ube2h, Ube2h protein in Danio rerio

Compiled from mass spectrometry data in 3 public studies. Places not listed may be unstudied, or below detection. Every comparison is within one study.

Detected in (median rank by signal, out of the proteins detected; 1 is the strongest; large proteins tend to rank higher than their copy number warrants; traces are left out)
* larval trunk | no. 1400 of 5700 (1 study)
* liver | no. 2900 of 5200 (1 study)
* atrium | no. 3100 of 5300 (1 study)
* ventricle | no. 3200 of 5000 (1 study)